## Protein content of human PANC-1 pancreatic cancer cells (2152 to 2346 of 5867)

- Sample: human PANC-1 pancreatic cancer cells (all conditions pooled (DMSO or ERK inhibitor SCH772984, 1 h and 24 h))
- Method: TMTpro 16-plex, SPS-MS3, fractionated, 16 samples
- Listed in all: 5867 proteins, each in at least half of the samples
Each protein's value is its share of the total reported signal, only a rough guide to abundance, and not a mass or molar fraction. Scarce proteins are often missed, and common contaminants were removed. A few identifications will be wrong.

FAM118B (Protein FAM118B): 67 ppm; PURA (Transcriptional activator protein Pur-alpha): 67 ppm; CEP97 (Centrosomal protein of 97 kDa): 67 ppm; IAH1 (Isoamyl acetate-hydrolyzing esterase 1 homolog): 67 ppm; CPSF3 (Cleavage and polyadenylation specificity factor subunit 3): 67 ppm; NDUFV2 (NADH dehydrogenase [ubiquinone] flavoprotein 2, mitochondrial): 67 ppm; OSBPL10 (Oxysterol-binding protein-related protein 10): 67 ppm; ZC3H7A (Zinc finger CCCH domain-containing protein 7A): 67 ppm; PPIH (Peptidyl-prolyl cis-trans isomerase H): 67 ppm; MRPS28 (Small ribosomal subunit protein bS1m): 67 ppm.
MTCL1 (Microtubule cross-linking factor 1): 67 ppm; SMYD5 (Protein-lysine N-trimethyltransferase SMYD5): 67 ppm; RBM27 (RNA-binding protein 27): 67 ppm; WDR70 (WD repeat-containing protein 70): 66 ppm; ARHGEF18 (Rho guanine nucleotide exchange factor 18): 66 ppm; HEXIM1 (Protein HEXIM1): 66 ppm; GET4 (Golgi to ER traffic protein 4 homolog): 66 ppm; FAM136A (Protein FAM136A): 66 ppm; MTPAP (Poly(A) RNA polymerase, mitochondrial): 66 ppm; RB1 (Retinoblastoma-associated protein): 66 ppm.
KYAT3 (Kynurenine--oxoglutarate transaminase 3): 66 ppm; RMC1 (Regulator of MON1-CCZ1 complex): 66 ppm; FLYWCH2 (FLYWCH family member 2): 66 ppm; APOE (Apolipoprotein E): 66 ppm; PMS2 (Mismatch repair endonuclease PMS2): 66 ppm; POLDIP2 (Polymerase delta-interacting protein 2): 66 ppm; NF2 (Merlin): 66 ppm; EIF2B4 (Translation initiation factor eIF2B subunit delta): 66 ppm; ATG16L1 (Autophagy-related protein 16-1): 66 ppm; CWC27 (Spliceosome-associated protein CWC27 homolog): 66 ppm.
ABCB7 (Iron-sulfur clusters transporter ABCB7, mitochondrial): 66 ppm; CEP55 (Centrosomal protein of 55 kDa): 66 ppm; PITHD1 (PITH domain-containing protein 1): 66 ppm; CCDC124 (Coiled-coil domain-containing protein 124): 66 ppm; PPP4R2 (Serine/threonine-protein phosphatase 4 regulatory subunit 2): 66 ppm; COPS7B (COP9 signalosome complex subunit 7b): 66 ppm; WWTR1 (WW domain-containing transcription regulator protein 1): 65 ppm; HERC2 (E3 ubiquitin-protein ligase HERC2): 65 ppm; SBNO1 (Protein strawberry notch homolog 1): 65 ppm; LAMTOR1 (Ragulator complex protein LAMTOR1): 65 ppm.
TRAF2 (TNF receptor-associated factor 2): 65 ppm; SNRPG/SNRPGP15 (Small nuclear ribonucleoprotein G): 65 ppm; PRKAB1 (5'-AMP-activated protein kinase subunit beta-1): 65 ppm; WASF2 (Actin-binding protein WASF2): 65 ppm; GSK3B (Glycogen synthase kinase-3 beta): 65 ppm; PSMG2 (Proteasome assembly chaperone 2): 65 ppm; TRIM21 (E3 ubiquitin-protein ligase TRIM21): 65 ppm; UROD (Uroporphyrinogen decarboxylase): 65 ppm; L3HYPDH (Trans-3-hydroxy-L-proline dehydratase): 65 ppm; EHBP1 (EH domain-binding protein 1): 65 ppm.
KIAA1217 (Sickle tail protein homolog): 65 ppm; ATL2 (Atlastin-2): 65 ppm; PLCG1 (1-phosphatidylinositol 4,5-bisphosphate phosphodiesterase gamma-1): 65 ppm; MAP1S (Microtubule-associated protein 1S): 65 ppm; UBE2S (Ubiquitin-conjugating enzyme E2 S): 65 ppm; SCCPDH (Saccharopine dehydrogenase-like oxidoreductase): 65 ppm; WTAP (Pre-mRNA-splicing regulator WTAP): 65 ppm; LRWD1 (Leucine-rich repeat and WD repeat-containing protein 1): 65 ppm; UBXN4 (UBX domain-containing protein 4): 65 ppm; OCLN (Occludin): 65 ppm.
PSME3 (Proteasome activator complex subunit 3): 64 ppm; HMMR (Hyaluronan mediated motility receptor): 64 ppm; ANAPC1 (Anaphase-promoting complex subunit 1): 64 ppm; CAMK2G (Calcium/calmodulin-dependent protein kinase type II subunit gamma): 64 ppm; CTSA (Lysosomal protective protein): 64 ppm; PPID (Peptidyl-prolyl cis-trans isomerase D): 64 ppm; QKI (KH domain-containing RNA-binding protein QKI): 64 ppm; TRPV2 (Transient receptor potential cation channel subfamily V member 2): 64 ppm; HBS1L (HBS1-like protein): 64 ppm; HIBCH (3-hydroxyisobutyryl-CoA hydrolase, mitochondrial): 64 ppm.
AGFG1 (Arf-GAP domain and FG repeat-containing protein 1): 64 ppm; RFC5 (Replication factor C subunit 5): 64 ppm; HMOX1 (Heme oxygenase 1): 64 ppm; SRP19 (Signal recognition particle 19 kDa protein): 64 ppm; PTPN14 (Tyrosine-protein phosphatase non-receptor type 14): 64 ppm; LYPLAL1 (Lysophospholipase-like protein 1): 64 ppm; RNF214 (RING finger protein 214): 64 ppm; PGP (Glycerol-3-phosphate phosphatase): 64 ppm; OXSR1 (Serine/threonine-protein kinase OSR1): 64 ppm; GPHN (Gephyrin): 64 ppm.
SNRNP40 (U5 small nuclear ribonucleoprotein 40 kDa protein): 64 ppm; INTS13 (Integrator complex subunit 13): 64 ppm; GEMIN4 (Gem-associated protein 4): 64 ppm; KRI1 (Protein KRI1 homolog): 64 ppm; VPS8 (Vacuolar protein sorting-associated protein 8 homolog): 64 ppm; ARF6 (ADP-ribosylation factor 6): 63 ppm; SLC25A24 (Mitochondrial adenyl nucleotide antiporter SLC25A24): 63 ppm; SCAMP1 (Secretory carrier-associated membrane protein 1): 63 ppm; ATP6V1F (V-type proton ATPase subunit F): 63 ppm; RNMT (mRNA cap guanine-N(7) methyltransferase): 63 ppm.
CLPTM1L (Lipid scramblase CLPTM1L): 63 ppm; PPIP5K2 (Inositol hexakisphosphate and diphosphoinositol-pentakisphosphate kinase 2): 63 ppm; ACAA1 (3-ketoacyl-CoA thiolase, peroxisomal): 63 ppm; MOB1B (MOB kinase activator 1B): 63 ppm; NIF3L1 (NIF3-like protein 1): 63 ppm; PPP2R2A (Serine/threonine-protein phosphatase 2A 55 kDa regulatory subunit B alpha isoform): 63 ppm; BCAP29 (B-cell receptor-associated protein 29): 63 ppm; UHRF1 (E3 ubiquitin-protein ligase UHRF1): 63 ppm; DDRGK1 (DDRGK domain-containing protein 1): 63 ppm; TSPAN13 (Tetraspanin-13): 63 ppm.
KGD4 (Alpha-ketoglutarate dehydrogenase component 4): 62 ppm; MRI1 (Methylthioribose-1-phosphate isomerase): 62 ppm; TXNDC17 (Thioredoxin domain-containing protein 17): 62 ppm; UCHL5 (Ubiquitin carboxyl-terminal hydrolase isozyme L5): 62 ppm; CDK7 (Cyclin-dependent kinase 7): 62 ppm; PPP6R1 (Serine/threonine-protein phosphatase 6 regulatory subunit 1): 62 ppm; CHLSN (Protein cholesin): 62 ppm; POLR2E (DNA-directed RNA polymerases I, II, and III subunit RPABC1): 62 ppm; VPS33A (Vacuolar protein sorting-associated protein 33A): 62 ppm; RFC2 (Replication factor C subunit 2): 62 ppm.
PI4K2A (Phosphatidylinositol 4-kinase type 2-alpha): 62 ppm; ZC3HAV1L (Zinc finger CCCH-type antiviral protein 1-like): 62 ppm; NCK1 (SH2/SH3 adapter protein NCK1): 62 ppm; CUL4A (Cullin-4A): 62 ppm; PPP1R2/PPP1R2B (Protein phosphatase inhibitor 2): 62 ppm; MRPS30 (Large ribosomal subunit protein mL65): 62 ppm; EIF4E2 (Eukaryotic translation initiation factor 4E type 2): 62 ppm; STAM (Signal transducing adapter molecule 1): 62 ppm; SRGAP2 (SLIT-ROBO Rho GTPase-activating protein 2): 62 ppm; TBC1D10B (TBC1 domain family member 10B): 62 ppm.
TRUB1 (Pseudouridylate synthase TRUB1): 62 ppm; CTNNBL1 (Beta-catenin-like protein 1): 61 ppm; UBE3C (Ubiquitin-protein ligase E3C): 61 ppm; NUP54 (Nucleoporin p54): 61 ppm; SLC38A10 (Solute carrier family 38 member 10): 61 ppm; NDUFA13 (NADH dehydrogenase [ubiquinone] 1 alpha subcomplex subunit 13): 61 ppm; MELK (Maternal embryonic leucine zipper kinase): 61 ppm; ADD3 (Gamma-adducin): 61 ppm; EFHD1 (EF-hand domain-containing protein D1): 61 ppm; FAM169A (Soluble lamin-associated protein of 75 kDa): 61 ppm.
APPL1 (DCC-interacting protein 13-alpha): 61 ppm; NDUFA11 (NADH dehydrogenase [ubiquinone] 1 alpha subcomplex subunit 11): 61 ppm; HAGH (Hydroxyacylglutathione hydrolase, mitochondrial): 61 ppm; PPP1R21 (Protein phosphatase 1 regulatory subunit 21): 61 ppm; THOC3 (THO complex subunit 3): 61 ppm; WDR82 (WD repeat-containing protein 82): 61 ppm; LANCL2 (LanC-like protein 2): 61 ppm; TRMT1 (tRNA (guanine(26)-N(2))-dimethyltransferase): 61 ppm; SMARCB1 (SWI/SNF-related matrix-associated actin-dependent regulator of chromatin subfamily B member 1): 61 ppm; TBL1XR1 (F-box-like/WD repeat-containing protein TBL1XR1): 61 ppm.
DDX43 (Probable ATP-dependent RNA helicase DDX43): 61 ppm; TP53I3 (Quinone oxidoreductase PIG3): 61 ppm; FAM98B (Protein FAM98B): 60 ppm; PHF3 (PHD finger protein 3): 60 ppm; PANK4 (4'-phosphopantetheine phosphatase): 60 ppm; SMNDC1 (Survival of motor neuron-related-splicing factor 30): 60 ppm; GTF3C4 (General transcription factor 3C polypeptide 4): 60 ppm; NUP62 (Nuclear pore glycoprotein p62): 60 ppm; FNDC3B (Fibronectin type III domain-containing protein 3B): 60 ppm; UTP18 (U3 small nucleolar RNA-associated protein 18 homolog): 60 ppm.
NEK9 (Serine/threonine-protein kinase Nek9): 60 ppm; MSI2 (RNA-binding protein Musashi homolog 2): 60 ppm; IDI1 (Isopentenyl-diphosphate Delta-isomerase 1): 60 ppm; VPS53 (Vacuolar protein sorting-associated protein 53 homolog): 60 ppm; PIP4K2C (Phosphatidylinositol 5-phosphate 4-kinase type-2 gamma): 60 ppm; FMR1 (Fragile X messenger ribonucleoprotein 1): 60 ppm; HACL1 (2-hydroxyacyl-CoA lyase 1): 60 ppm; RIN1 (Ras and Rab interactor 1): 60 ppm; ABRAXAS2 (BRISC complex subunit Abraxas 2): 60 ppm; MFN2 (Mitofusin-2): 60 ppm.
SCAF11 (Protein SCAF11): 60 ppm; ATP1B3 (Sodium/potassium-transporting ATPase subunit beta-3): 60 ppm; MRPS2 (Small ribosomal subunit protein uS2m): 60 ppm; METTL3 (N(6)-adenosine-methyltransferase catalytic subunit METTL3): 60 ppm; ANAPC7 (Anaphase-promoting complex subunit 7): 60 ppm; SIRT1 (NAD-dependent protein deacetylase sirtuin-1): 59 ppm; ZZEF1 (Zinc finger ZZ-type and EF-hand domain-containing protein 1): 59 ppm; SLC35B2 (Adenosine 3'-phospho 5'-phosphosulfate transporter 1): 59 ppm; OPTN (Optineurin): 59 ppm; NDUFA7 (NADH dehydrogenase [ubiquinone] 1 alpha subcomplex subunit 7): 59 ppm.
PPP4R1 (Serine/threonine-protein phosphatase 4 regulatory subunit 1): 59 ppm; TRAPPC3 (Trafficking protein particle complex subunit 3): 59 ppm; GNL3L (Guanine nucleotide-binding protein-like 3-like protein): 59 ppm; ATP5MG (ATP synthase F(0) complex subunit g, mitochondrial): 59 ppm; ITPRIP (Inositol 1,4,5-trisphosphate receptor-interacting protein): 59 ppm; FIS1 (Mitochondrial fission 1 protein): 59 ppm; MYO10 (Unconventional myosin-X): 59 ppm; TMX2 (Thioredoxin-related transmembrane protein 2): 59 ppm; PSMB6 (Proteasome subunit beta type-6): 59 ppm; UBASH3B (Ubiquitin-associated and SH3 domain-containing protein B): 59 ppm.
PCYT2 (Ethanolamine-phosphate cytidylyltransferase): 59 ppm; CCDC93 (Coiled-coil domain-containing protein 93): 59 ppm; YTHDC2 (3'-5' RNA helicase YTHDC2): 59 ppm; HIP1R (Huntingtin-interacting protein 1-related protein): 59 ppm; CYP20A1 (Cytochrome P450 20A1): 59 ppm; BCL9L (B-cell CLL/lymphoma 9-like protein): 59 ppm; ADPGK (ADP-dependent glucokinase): 59 ppm; ERI3 (ERI1 exoribonuclease 3): 59 ppm; PRIM2 (DNA primase large subunit): 58 ppm; FBXL18 (F-box/LRR-repeat protein 18): 58 ppm.
EXOC6B (Exocyst complex component 6B): 58 ppm; LPIN3 (Phosphatidate phosphatase LPIN3): 58 ppm; ELMO2 (Engulfment and cell motility protein 2): 58 ppm; AFG2A (ATPase family gene 2 protein homolog A): 58 ppm; MGMT (Methylated-DNA--protein-cysteine methyltransferase): 58 ppm.